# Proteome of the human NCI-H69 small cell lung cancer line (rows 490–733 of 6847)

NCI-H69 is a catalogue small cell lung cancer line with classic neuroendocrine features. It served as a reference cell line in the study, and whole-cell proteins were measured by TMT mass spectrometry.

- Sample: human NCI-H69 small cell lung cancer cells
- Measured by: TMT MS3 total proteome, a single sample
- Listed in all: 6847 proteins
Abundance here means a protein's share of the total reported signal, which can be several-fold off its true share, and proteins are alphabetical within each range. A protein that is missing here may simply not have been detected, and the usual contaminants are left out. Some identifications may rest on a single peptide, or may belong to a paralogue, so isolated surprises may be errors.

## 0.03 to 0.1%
ACACA (Acetyl-CoA carboxylase 1); ACTL6A (Actin-like protein 6A); ACYP1 (Acylphosphatase-1); ADSS2 (Adenylosuccinate synthetase isozyme 2); AKR1A1 (Aldo-keto reductase family 1 member A1); API5 (Apoptosis inhibitor 5); ARF5 (ADP-ribosylation factor 5); ARL6 (ADP-ribosylation factor-like protein 6); ASS1 (Argininosuccinate synthase); ATAD2 (ATPase family AAA domain-containing protein 2); ATP5F1C (ATP synthase F(1) complex subunit gamma, mitochondrial); ATP5PD (ATP synthase peripheral stalk subunit d, mitochondrial); ATXN2 (Ataxin-2); BAIAP2L1 (BAR/IMD domain-containing adapter protein 2-like 1); BCAT2 (Branched-chain-amino-acid aminotransferase, mitochondrial); BUB3 (Mitotic checkpoint protein BUB3); CAMK1D (Calcium/calmodulin-dependent protein kinase type 1D); CAST (Calpastatin); CAT (Catalase); CBR1 (Carbonyl reductase [NADPH] 1); CBX3 (Chromobox protein homolog 3); CBX5 (Chromobox protein homolog 5); CCAR1 (Cell division cycle and apoptosis regulator protein 1); CCT2 (T-complex protein 1 subunit beta); CDKN2A (Cyclin-dependent kinase inhibitor 2A).
CHGB (Secretogranin-1); CISD1 (CDGSH iron-sulfur domain-containing protein 1); CLIC1 (Chloride intracellular channel protein 1); CLIC4 (Chloride intracellular channel protein 4); CNBP (CCHC-type zinc finger nucleic acid binding protein); COPA (Coatomer subunit alpha); COPB2 (Coatomer subunit beta'); COPS2 (COP9 signalosome complex subunit 2); COPS4 (COP9 signalosome complex subunit 4); CORO1A (Coronin-1A); CRYZ (Quinone oxidoreductase); CTCF (Transcriptional repressor CTCF); CTNND1 (Catenin delta-1); CTSC (Dipeptidyl peptidase 1); CTTN (Src substrate cortactin); CUL3 (Cullin-3); CYB5R3 (NADH-cytochrome b5 reductase 3); DAZAP1 (DAZ-associated protein 1); DDX1 (ATP-dependent RNA helicase DDX1); DDX18 (ATP-dependent RNA helicase DDX18); DDX39A (ATP-dependent RNA helicase DDX39A); DDX39B (Spliceosome RNA helicase DDX39B); DDX42 (ATP-dependent RNA helicase DDX42); DDX5 (Probable ATP-dependent RNA helicase DDX5); DHX15 (ATP-dependent RNA helicase DHX15).
DHX29 (ATP-dependent RNA helicase DHX29); DPP3 (Dipeptidyl peptidase 3); DSTN (Destrin); ECPAS (Proteasome adapter and scaffold protein ECM29); EEF1B2 (Elongation factor 1-beta); EFTUD2 (116 kDa U5 small nuclear ribonucleoprotein component); EIF3E (Eukaryotic translation initiation factor 3 subunit E); EIF3J (Eukaryotic translation initiation factor 3 subunit J); EIF3K (Eukaryotic translation initiation factor 3 subunit K); EIF3M (Eukaryotic translation initiation factor 3 subunit M); EIF4G1 (Eukaryotic translation initiation factor 4 gamma 1); ENO2 (Gamma-enolase); ENO3 (Beta-enolase); EPS15 (Epidermal growth factor receptor substrate 15); ERP44 (Endoplasmic reticulum resident protein 44); ESRP1 (Epithelial splicing regulatory protein 1); ESYT2 (Extended synaptotagmin-2); FUBP1 (Far upstream element-binding protein 1); GAS2 (Growth arrest-specific protein 2); GCLC (Glutamate--cysteine ligase catalytic subunit); GEMIN5 (Gem-associated protein 5); GFPT1 (Glutamine--fructose-6-phosphate aminotransferase [isomerizing] 1); GMPS (GMP synthase [glutamine-hydrolyzing]); GNAO1 (Guanine nucleotide-binding protein G(o) subunit alpha); GNB2 (Guanine nucleotide-binding protein G(I)/G(S)/G(T) subunit beta-2).
GOLIM4 (Golgi integral membrane protein 4); GOT2 (Aspartate aminotransferase, mitochondrial); GPD2 (Glycerol-3-phosphate dehydrogenase, mitochondrial); GRPEL1 (GrpE protein homolog 1, mitochondrial); GSR (Glutathione reductase, mitochondrial); GTF3C4 (General transcription factor 3C polypeptide 4); GTPBP4 (GTP-binding protein 4); H1-4 (Histone H1.4); H2AC7 (Histone H2A type 1-D); HDGF (Hepatoma-derived growth factor); HK2 (Hexokinase-2); HNRNPA0 (Heterogeneous nuclear ribonucleoprotein A0); HNRNPH1 (Heterogeneous nuclear ribonucleoprotein H); HPRT1 (Hypoxanthine-guanine phosphoribosyltransferase); HSPA14 (Heat shock 70 kDa protein 14); HTATIP2 (Protein HTATIP2); ICA1 (Islet cell autoantigen 1); IMMT (MICOS complex subunit MIC60); IMPDH2 (Inosine-5'-monophosphate dehydrogenase 2); IVD (Isovaleryl-CoA dehydrogenase, mitochondrial); KCTD16 (BTB/POZ domain-containing protein KCTD16); KNSTRN (Small kinetochore-associated protein); KNTC1 (Kinetochore-associated protein 1); KRR1 (KRR1 small subunit processome component homolog); LACTB2 (Endoribonuclease LACTB2).
LMAN2 (Vesicular integral-membrane protein VIP36); LRRFIP1 (Leucine-rich repeat flightless-interacting protein 1); LSM2 (U6 snRNA-associated Sm-like protein LSm2); LSR (Lipolysis-stimulated lipoprotein receptor); LUC7L (Putative RNA-binding protein Luc7-like 1); MAPT (Microtubule-associated protein tau); MARCKS (Myristoylated alanine-rich C-kinase substrate); MAT2A (S-adenosylmethionine synthase isoform type-2); MIA3 (Transport and Golgi organization protein 1 homolog); MON2 (Protein MON2 homolog); MRM1 (rRNA methyltransferase 1, mitochondrial); MRPL11 (Large ribosomal subunit protein uL11m); MYEF2 (Myelin expression factor 2); MYO5A (Unconventional myosin-Va); NAA50 (N-alpha-acetyltransferase 50); NAMPT (Nicotinamide phosphoribosyltransferase); NCAPD2 (Condensin complex subunit 1); NCBP1 (Nuclear cap-binding protein subunit 1); NDUFAF2 (NADH dehydrogenase [ubiquinone] 1 alpha subcomplex assembly factor 2); NDUFB11 (NADH dehydrogenase [ubiquinone] 1 beta subcomplex subunit 11, mitochondrial); NDUFS3 (NADH dehydrogenase [ubiquinone] iron-sulfur protein 3, mitochondrial); NEK7 (Serine/threonine-protein kinase Nek7); NELL1 (Protein kinase C-binding protein NELL1); NLN (Neurolysin, mitochondrial); NSDHL (Sterol-4-alpha-carboxylate 3-dehydrogenase, decarboxylating).
NUP153 (Nuclear pore complex protein Nup153); NUP214 (Nuclear pore complex protein Nup214); NUP54 (Nucleoporin p54); OSBP (Oxysterol-binding protein 1); OXCT1 (Succinyl-CoA:3-ketoacid coenzyme A transferase 1, mitochondrial); P4HA1 (Prolyl 4-hydroxylase subunit alpha-1); PABPC4 (Polyadenylate-binding protein 4); PACSIN2 (Protein kinase C and casein kinase substrate in neurons protein 2); PAPOLA (Poly(A) polymerase alpha); PCCB (Propionyl-CoA carboxylase beta chain, mitochondrial); PCDH9 (Protocadherin-9); PDCD4 (Programmed cell death protein 4); PDHX (Pyruvate dehydrogenase protein X component, mitochondrial); PEG10 (Retrotransposon-derived protein PEG10); PFKP (ATP-dependent 6-phosphofructokinase, platelet type); PHYHIPL (Phytanoyl-CoA hydroxylase-interacting protein-like); PIN4 (Peptidyl-prolyl cis-trans isomerase NIMA-interacting 4); PITPNB (Phosphatidylinositol transfer protein beta isoform); PKIB (cAMP-dependent protein kinase inhibitor beta); PKM (Pyruvate kinase PKM); PMPCA (Mitochondrial-processing peptidase subunit alpha); PMPCB (Mitochondrial-processing peptidase subunit beta); PNPT1 (Polyribonucleotide nucleotidyltransferase 1, mitochondrial); POLR2A (DNA-directed RNA polymerase II subunit RPB1); PPA1 (Inorganic pyrophosphatase).
PPIE (Peptidyl-prolyl cis-trans isomerase E); PPP2CB (Serine/threonine-protein phosphatase 2A catalytic subunit beta isoform); PPP5C (Serine/threonine-protein phosphatase 5); PRDX4 (Peroxiredoxin-4); PRIM2 (DNA primase large subunit); PRPF31 (U4/U6 small nuclear ribonucleoprotein Prp31); PSMA1 (Proteasome subunit alpha type-1); PSMA6 (Proteasome subunit alpha type-6); PSMD13 (26S proteasome non-ATPase regulatory subunit 13); PSMD2 (26S proteasome non-ATPase regulatory subunit 2); PSPC1 (Paraspeckle component 1); PTGES3 (Prostaglandin E synthase 3); PUF60 (Poly(U)-binding-splicing factor PUF60); PUS7 (Pseudouridylate synthase 7 homolog); PWP2 (Periodic tryptophan protein 2 homolog); QNG1 (Queuosine 5'-phosphate N-glycosylase/hydrolase); RAB3GAP2 (Rab3 GTPase-activating protein non-catalytic subunit); RAB7A (Ras-related protein Rab-7a); RAI14 (Ankycorbin); RARS1 (Arginine--tRNA ligase, cytoplasmic); RBM25 (RNA-binding protein 25); RBM4 (RNA-binding protein 4); REEP5 (Receptor expression-enhancing protein 5); RFC5 (Replication factor C subunit 5); RNH1 (Ribonuclease inhibitor).
RPAP3 (RNA polymerase II-associated protein 3); RPL10 (Large ribosomal subunit protein uL16); RPL12 (Large ribosomal subunit protein uL11); RPL13A (Large ribosomal subunit protein uL13); RPL18 (Large ribosomal subunit protein eL18); RPL27A (Large ribosomal subunit protein uL15); RPL32 (Large ribosomal subunit protein eL32); RPL4 (Large ribosomal subunit protein uL4); RPL9 (Large ribosomal subunit protein uL6); RPS16 (Small ribosomal subunit protein uS9); RPS23 (Small ribosomal subunit protein uS12); RPS6KA1 (Ribosomal protein S6 kinase alpha-1); RPS6KA5 (Ribosomal protein S6 kinase alpha-5); SAE1 (SUMO-activating enzyme subunit 1); SARNP (SAP domain-containing ribonucleoprotein); SARS2 (Serine--tRNA ligase, mitochondrial); SBDS (Ribosome maturation protein SBDS); SCAF4 (SR-related and CTD-associated factor 4); SCG3 (Secretogranin-3); SCRN1 (Secernin-1); SDF2L1 (Stromal cell-derived factor 2-like protein 1); SDHA (Succinate dehydrogenase [ubiquinone] flavoprotein subunit, mitochondrial); SEC63 (Translocation protein SEC63 homolog); SF3A3 (Splicing factor 3A subunit 3); SF3B3 (Splicing factor 3B subunit 3).
SGTA (Small glutamine-rich tetratricopeptide repeat-containing protein alpha); SHTN1 (Shootin-1); SLC25A13 (Electrogenic aspartate/glutamate antiporter SLC25A13, mitochondrial); SLC25A6 (ADP/ATP translocase 3); SLC3A2 (Amino acid transporter heavy chain SLC3A2); SMS (Spermine synthase); SNRNP70 (U1 small nuclear ribonucleoprotein 70 kDa); SPAG9 (C-Jun-amino-terminal kinase-interacting protein 4); SRP9 (Signal recognition particle 9 kDa protein); SRRM2 (Serine/arginine repetitive matrix protein 2); SRSF1 (Serine/arginine-rich splicing factor 1); SRSF11 (Serine/arginine-rich splicing factor 11); SRSF4 (Serine/arginine-rich splicing factor 4); SSBP1 (Single-stranded DNA-binding protein, mitochondrial); STRBP (Spermatid perinuclear RNA-binding protein); STXBP1 (Syntaxin-binding protein 1); SUN1 (SUN domain-containing protein 1); SYMPK (Symplekin); SYPL1 (Synaptophysin-like protein 1); TBC1D15 (TBC1 domain family member 15); TBL1XR1 (F-box-like/WD repeat-containing protein TBL1XR1); TCERG1 (Transcription elongation regulator 1); TCP1 (T-complex protein 1 subunit alpha); THOC1 (THO complex subunit 1); THOC2 (THO complex subunit 2).
THOC3 (THO complex subunit 3); THOP1 (Thimet oligopeptidase); TJP1 (Tight junction protein 1); TMED8 (Protein TMED8); TMX3 (Protein disulfide-isomerase TMX3); TNPO1 (Transportin-1); TOMM40 (Mitochondrial import receptor subunit TOM40 homolog); TP53BP1 (TP53-binding protein 1); TRMT10C (tRNA methyltransferase 10 homolog C); TSG101 (Tumor susceptibility gene 101 protein); TTLL12 (Tubulin--tyrosine ligase-like protein 12); TXN (Thioredoxin); UBA6 (Ubiquitin-like modifier-activating enzyme 6); UBAP2 (Ubiquitin-associated protein 2); UBAP2L (Ubiquitin-associated protein 2-like); UBE2I (SUMO-conjugating enzyme UBC9); VBP1 (Prefoldin subunit 3); VTA1 (Vacuolar protein sorting-associated protein VTA1 homolog); XPOT (Exportin-T).